== Imp3 IMP U3 small nucleolar ribonucleoprotein 3, Cricetulus griseus ==

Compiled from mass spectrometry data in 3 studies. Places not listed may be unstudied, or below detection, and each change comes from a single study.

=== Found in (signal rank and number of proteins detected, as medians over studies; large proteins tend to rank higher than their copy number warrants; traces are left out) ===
• CHO-K1 cells	#790 of 5500 (1 study)
• V79 cells	#1300 of 2200 (1 study)
• CHO-K1GS cells	#1900 of 4700 (1 study)